== Akap17a (A-kinase anchoring protein 17A) in Rattus norvegicus ==

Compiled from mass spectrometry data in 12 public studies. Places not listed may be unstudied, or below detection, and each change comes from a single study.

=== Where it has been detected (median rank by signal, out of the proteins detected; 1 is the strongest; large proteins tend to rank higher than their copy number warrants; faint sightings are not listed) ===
- R28 cells; no. 1500 of 4200 (1 study)
- oligodendrocyte precursor cells; no. 1500 of 3400 (1 study)
- liver; no. 1800 of 4100 (3 studies, 1500 to 3300)
- heart primordium; no. 3100 of 7200 (1 study)
- bone marrow mesenchymal stromal cells; no. 3600 of 7300 (1 study)
- primitive heart tube; no. 3600 of 7100 (1 study)
- glomerulus; no. 3500 of 6200 (1 study)
- INS-1E cells; no. 4800 of 10000 (1 study)
- NR8383 cells; no. 3800 of 6000 (1 study)
- kidney; no. 4600 of 7600 (2 studies, 4200 to 5000)

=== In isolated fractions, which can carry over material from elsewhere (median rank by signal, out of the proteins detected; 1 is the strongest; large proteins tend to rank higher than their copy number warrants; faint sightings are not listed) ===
- INS-1E cells, nucleus; no. 1200 of 9300 (1 study)
- L6 myoblasts, membranes; no. 1400 of 6200 (1 study)

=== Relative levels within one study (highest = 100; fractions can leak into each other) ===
- fractions of INS-1E cells: nucleus 100, membranes 14, whole 9, cytoplasm 1

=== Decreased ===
- 3 days of differentiation vs undifferentiated myoblasts [membrane-enriched fraction of rat L6 myoblast cell line differentiated into myotubes]: 1.3× (n=3)

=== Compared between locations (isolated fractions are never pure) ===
- cytoplasm vs total lysate [Rattus norvegicus INS-1E cells]: 9.7× lower (n=3)
- nucleus vs total lysate [Rattus norvegicus INS-1E cells]: 11× higher (n=3)